# Protein content of human A549 lung adenocarcinoma cells with lipase gene edits (rows 1–244 of 7327)

A549 is a widely used human lung adenocarcinoma cell line. CRISPR-Cas9 was used to make lines lacking adipose triglyceride lipase (ATGL) or monoglyceride lipase (MGL), plus a non-targeting control line. These enzymes act in sequence to break down triglycerides stored in lipid droplets. This page pools the whole-cell proteomes of all three lines.

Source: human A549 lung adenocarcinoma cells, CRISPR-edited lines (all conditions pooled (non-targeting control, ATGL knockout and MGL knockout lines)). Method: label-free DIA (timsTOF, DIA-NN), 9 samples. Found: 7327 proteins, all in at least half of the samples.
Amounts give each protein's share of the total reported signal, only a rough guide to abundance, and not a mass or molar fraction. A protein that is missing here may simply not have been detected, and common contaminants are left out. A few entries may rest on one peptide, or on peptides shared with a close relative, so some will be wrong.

gene	protein	abundance (ppm)
KRT18	Keratin, type I cytoskeletal 18	12000
ACTB/ACTG1	Actin, cytoplasmic 1	11000
PKM	Pyruvate kinase PKM	8900
KRT8	Keratin, type II cytoskeletal 8	8700
H2AC21	Histone H2A type 2-B	8600
RPS27A	Ubiquitin-ribosomal protein eS31 fusion protein	7300
S100A6	Protein S100-A6	7100
ALDH1A1	Aldehyde dehydrogenase 1A1	7000
AKR1B10	Aldo-keto reductase family 1 member B10	6900
H4C1	Histone H4	6600
HSPA8	Heat shock cognate 71 kDa protein	6100
HSP90AB1	Heat shock protein HSP 90-beta	6100
ENO1	Alpha-enolase	6000
PFN1	Profilin-1	5900
TKT	Transketolase	5800
GAPDH	Glyceraldehyde-3-phosphate dehydrogenase	5800
LDHB	L-lactate dehydrogenase B chain	5700
H2BC12L	Histone H2B type F-S	5400
ANXA2	Annexin A2	5400
H1-2	Histone H1.2	5200
PRDX1	Peroxiredoxin-1	5200
G6PD	Glucose-6-phosphate 1-dehydrogenase	5000
VIM	Vimentin	4900
TRAP1	Heat shock protein 75 kDa, mitochondrial	4800
CFL1	Cofilin-1	4600
TUBB	Tubulin beta chain	4500
NQO1	NAD(P)H dehydrogenase [quinone] 1	4400
AKR1C3	Aldo-keto reductase family 1 member C3	4300
RAN	GTP-binding nuclear protein Ran	4100
KRT7	Keratin, type II cytoskeletal 7	4100
ALDH3A1	Aldehyde dehydrogenase, dimeric NADP-preferring	4100
ANXA1	Annexin A1	4000
LDHA	L-lactate dehydrogenase A chain	3800
HNRNPA2B1	Heterogeneous nuclear ribonucleoproteins A2/B1	3700
TUBA1C	Tubulin alpha-1C chain	3700
RPS8	Small ribosomal subunit protein eS8	3600
RPS14	Small ribosomal subunit protein uS11	3600
EEF2	Elongation factor 2	3400
GSTP1	Glutathione S-transferase P	3400
HSP90AA1	Heat shock protein HSP 90-alpha	3200
ALDOA	Fructose-bisphosphate aldolase A	3100
PPIA	Peptidyl-prolyl cis-trans isomerase A	3000
RPS25	Small ribosomal subunit protein eS25	2900
H3-3A	Histone H3.3	2800
HSPE1	10 kDa heat shock protein, mitochondrial	2700
HNRNPC	Heterogeneous nuclear ribonucleoproteins C1/C2	2700
ACTN4	Alpha-actinin-4	2600
FLNA	Filamin-A	2600
EIF4A1	Eukaryotic initiation factor 4A-I	2500
MDH2	Malate dehydrogenase, mitochondrial	2500
UGDH	UDP-glucose 6-dehydrogenase	2400
RPS6	Small ribosomal subunit protein eS6	2400
HNRNPU	Heterogeneous nuclear ribonucleoprotein U	2400
RTN4	Reticulon-4	2400
AKR1C2	Aldo-keto reductase family 1 member C2	2400
AKR1B1	Aldo-keto reductase family 1 member B1	2300
HSPA9	Stress-70 protein, mitochondrial	2300
RPS2	Small ribosomal subunit protein uS5	2300
HSPD1	60 kDa heat shock protein, mitochondrial	2300
NME1	Nucleoside diphosphate kinase A	2300
SLC25A3	Solute carrier family 25 member 3	2300
RPL23A	Large ribosomal subunit protein uL23	2300
HNRNPK	Heterogeneous nuclear ribonucleoprotein K	2200
PGD	6-phosphogluconate dehydrogenase, decarboxylating	2200
MYL6	Myosin light polypeptide 6	2200
TUBB4A	Tubulin beta-4A chain	2200
HNRNPH1	Heterogeneous nuclear ribonucleoprotein H	2100
LGALS1	Galectin-1	2100
RACK1	Small ribosomal subunit protein RACK1	2100
PGK1	Phosphoglycerate kinase 1	2100
HSPA1A/HSPA1B	Heat shock 70 kDa protein 1A	2100
TUBB4B	Tubulin beta-4B chain	2000
RPSA	Small ribosomal subunit protein uS2	2000
CCT8	T-complex protein 1 subunit theta	2000
PCBP1	Poly(rC)-binding protein 1	2000
HSPA5	Endoplasmic reticulum chaperone BiP	2000
AHNAK	Neuroblast differentiation-associated protein AHNAK	2000
NME2	Nucleoside diphosphate kinase B	1900
PCBP2	Poly(rC)-binding protein 2	1900
CRIP1	Cysteine-rich protein 1	1800
TPI1	Triosephosphate isomerase	1800
PDLIM1	PDZ and LIM domain protein 1	1800
LMNA	Prelamin-A/C	1800
RPS9	Small ribosomal subunit protein uS4	1800
AGR2	Anterior gradient protein 2 homolog	1800
H2BC26	Histone H2B type 3-B	1700
GPI	Glucose-6-phosphate isomerase	1700
RPL18	Large ribosomal subunit protein eL18	1700
RPL17	Large ribosomal subunit protein uL22	1700
RPS3A	Small ribosomal subunit protein eS1	1600
RPL8	Large ribosomal subunit protein uL2	1600
NCL	Nucleolin	1600
MSN	Moesin	1600
PLEC	Plectin	1600
AHCY	Adenosylhomocysteinase	1600
TAGLN2	Transgelin-2	1500
S100A11	Protein S100-A11	1500
RPS3	Small ribosomal subunit protein uS3	1500
DDX5	Probable ATP-dependent RNA helicase DDX5	1500
RPS26	Small ribosomal subunit protein eS26	1500
RPL7	Large ribosomal subunit protein uL30	1500
RPL10A	Large ribosomal subunit protein uL1	1500
YWHAE	14-3-3 protein epsilon	1500
MDH1	Malate dehydrogenase, cytoplasmic	1500
EEF1G	Elongation factor 1-gamma	1500
RPL14	Large ribosomal subunit protein eL14	1500
HNRNPA1	Heterogeneous nuclear ribonucleoprotein A1	1500
RPL12	Large ribosomal subunit protein uL11	1400
RPL31	Large ribosomal subunit protein eL31	1400
EEF1A1/EEF1A1P5	Elongation factor 1-alpha 1	1400
RPL4	Large ribosomal subunit protein uL4	1400
PRDX6	Peroxiredoxin-6	1400
RPL27	Large ribosomal subunit protein eL27	1400
KRT19	Keratin, type I cytoskeletal 19	1400
RPS19	Small ribosomal subunit protein eS19	1400
YWHAQ	14-3-3 protein theta	1400
PDIA3	Protein disulfide-isomerase A3	1400
VCP	Transitional endoplasmic reticulum ATPase	1400
RAB11B	Ras-related protein Rab-11B	1400
ATP5F1A	ATP synthase F(1) complex subunit alpha, mitochondrial	1400
RPS4X	Small ribosomal subunit protein eS4, X isoform	1300
FLNB	Filamin-B	1300
RPL13	Large ribosomal subunit protein eL13	1300
RPS5	Small ribosomal subunit protein uS7	1300
RPL10	Large ribosomal subunit protein uL16	1300
RPS20	Small ribosomal subunit protein uS10	1300
RPL6	Large ribosomal subunit protein eL6	1300
LRRC59	Leucine-rich repeat-containing protein 59	1300
RPS18	Small ribosomal subunit protein uS13	1300
RPS13	Small ribosomal subunit protein uS15	1300
PTGES3	Prostaglandin E synthase 3	1200
RPS27	Small ribosomal subunit protein eS27	1200
RPS15A	Small ribosomal subunit protein uS8	1200
RPL26	Large ribosomal subunit protein uL24	1200
SLC25A5	ADP/ATP translocase 2	1200
NPM1	Nucleophosmin	1200
STIP1	Stress-induced-phosphoprotein 1	1200
TUBA4A	Tubulin alpha-4A chain	1200
ANXA5	Annexin A5	1200
SRSF6	Serine/arginine-rich splicing factor 6	1200
YBX1	Y-box-binding protein 1	1200
HSP90B1	Endoplasmin	1200
TUFM	Elongation factor Tu, mitochondrial	1200
RPL23	Large ribosomal subunit protein uL14	1200
SUMO2	Small ubiquitin-related modifier 2	1200
YWHAZ	14-3-3 protein zeta/delta	1200
RPL18A	Large ribosomal subunit protein eL20	1100
ATP2A2	Sarcoplasmic/endoplasmic reticulum calcium ATPase 2	1100
EEF1D	Elongation factor 1-delta	1100
UCHL1	Ubiquitin carboxyl-terminal hydrolase isozyme L1	1100
BASP1	Brain acid soluble protein 1	1100
HSPB1	Heat shock protein beta-1	1100
GDI2	Rab GDP dissociation inhibitor beta	1100
ACLY	ATP-citrate synthase	1100
PCNA	Proliferating cell nuclear antigen	1100
GSR	Glutathione reductase, mitochondrial	1100
DHX9	ATP-dependent RNA helicase A	1100
VDAC1	Non-selective voltage-gated ion channel VDAC1	1100
ANXA4	Annexin A4	1100
RPLP0	Large ribosomal subunit protein uL10	1000
BANF1	Barrier-to-autointegration factor	1000
SRSF3	Serine/arginine-rich splicing factor 3	1000
RPL7A	Large ribosomal subunit protein eL8	1000
FAU	Ubiquitin-like FUBI-ribosomal protein eS30 fusion protein	1000
EEF1B2	Elongation factor 1-beta	1000
MTHFD1	C-1-tetrahydrofolate synthase, cytoplasmic	1000
EZR	Ezrin	1000
PSMA1	Proteasome subunit alpha type-1	1000
DSTN	Destrin	1000
PARK7	Parkinson disease protein 7	1000
RPLP2	Large ribosomal subunit protein P2	1000
TXN	Thioredoxin	990
HNRNPD	Heterogeneous nuclear ribonucleoprotein D0	990
TPM3	Tropomyosin alpha-3 chain	990
ATP5F1B	ATP synthase F(1) complex subunit beta, mitochondrial	980
RPL13A	Large ribosomal subunit protein uL13	970
RPL35	Large ribosomal subunit protein uL29	970
MYH9	Myosin-9	960
UBA1	Ubiquitin-like modifier-activating enzyme 1	960
CCT3	T-complex protein 1 subunit gamma	950
PHB1	Prohibitin 1	920
FUS	RNA-binding protein FUS	920
TXNDC17	Thioredoxin domain-containing protein 17	920
PA2G4	Proliferation-associated protein 2G4	910
TALDO1	Transaldolase	910
TGM2	Protein-glutamine gamma-glutamyltransferase 2	910
YWHAG	14-3-3 protein gamma	900
PPIB	Peptidyl-prolyl cis-trans isomerase B	900
EIF5A	Eukaryotic translation initiation factor 5A-1	900
RPS28	Small ribosomal subunit protein eS28	890
CALR	Calreticulin	890
PEBP1	Phosphatidylethanolamine-binding protein 1	890
ARHGDIA	Rho GDP-dissociation inhibitor 1	890
TMSB4X	Thymosin beta-4	890
S100A4	Protein S100-A4	880
PRDX5	Peroxiredoxin-5, mitochondrial	880
PDIA4	Protein disulfide-isomerase A4	870
CCT4	T-complex protein 1 subunit delta	870
TPM4	Tropomyosin alpha-4 chain	870
CTSD	Cathepsin D	860
RPL35A	Large ribosomal subunit protein eL33	860
VDAC2	Non-selective voltage-gated ion channel VDAC2	850
RAC1	Ras-related C3 botulinum toxin substrate 1	850
KPNB1	Importin subunit beta-1	850
SLC3A2	Amino acid transporter heavy chain SLC3A2	840
MIF	Macrophage migration inhibitory factor	840
HNRNPL	Heterogeneous nuclear ribonucleoprotein L	840
IDH1	Isocitrate dehydrogenase [NADP] cytoplasmic	830
ALDH2	Aldehyde dehydrogenase, mitochondrial	830
COX4I1	Cytochrome c oxidase subunit 4 isoform 1, mitochondrial	820
SPTBN1	Spectrin beta chain, non-erythrocytic 1	810
RPS12	Small ribosomal subunit protein eS12	800
RPS16	Small ribosomal subunit protein uS9	800
FBL	rRNA 2'-O-methyltransferase fibrillarin	800
P4HB	Protein disulfide-isomerase	790
VCL	Vinculin	790
CLIC1	Chloride intracellular channel protein 1	790
CCT2	T-complex protein 1 subunit beta	780
CROCC	Rootletin	780
MT-CO2	Cytochrome c oxidase subunit 2	780
RPL30	Large ribosomal subunit protein eL30	780
ACTA1	Actin, alpha skeletal muscle	770
HINT1	Adenosine 5'-monophosphoramidase HINT1	770
TCP1	T-complex protein 1 subunit alpha	770
CLTC	Clathrin heavy chain 1	770
ETFB	Electron transfer flavoprotein subunit beta	760
PRKDC	DNA-dependent protein kinase catalytic subunit	750
PSMA4	Proteasome subunit alpha type-4	750
EPHX1	Epoxide hydrolase 1	750
RHOA	Transforming protein RhoA	750
H1-5	Histone H1.5	740
FUBP1	Far upstream element-binding protein 1	740
FASN	Fatty acid synthase	730
BLVRB	Flavin reductase (NADPH)	730
ANP32B	Acidic leucine-rich nuclear phosphoprotein 32 family member B	730
VAT1	Synaptic vesicle membrane protein VAT-1 homolog	730
RPS11	Small ribosomal subunit protein uS17	730
RPS17	Small ribosomal subunit protein eS17	720
ETFA	Electron transfer flavoprotein subunit alpha, mitochondrial	710
SNRPD2	Small nuclear ribonucleoprotein Sm D2	710
SRSF1	Serine/arginine-rich splicing factor 1	710
RPL34	Large ribosomal subunit protein eL34	700
MACROH2A1	Core histone macro-H2A.1	700
H2AZ1/H2AZ2	Histone H2A.Z	690

Along with the epithelial keratins KRT18 and KRT8, the top of the list holds many detoxifying and NADPH-producing enzymes: ALDH1A1, AKR1B10, AKR1C3, ALDH3A1, NQO1, G6PD and TKT. These are targets of the NRF2 antioxidant pathway, which is strongly active in this line.